Pyruvate dehydrogenase E1 component subunit beta (LOC100777306), Glycine max [A0A0R0G869]

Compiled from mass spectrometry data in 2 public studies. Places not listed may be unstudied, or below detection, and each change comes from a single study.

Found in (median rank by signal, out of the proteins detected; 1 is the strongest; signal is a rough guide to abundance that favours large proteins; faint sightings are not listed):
* leaf (Glycine max with Tetranychus urticae) | #440 of 840 (1 study)
* leaf | #520 of 850 (1 study)
* miso (microbial community with Glycine max) | #630 of 1200 (1 study)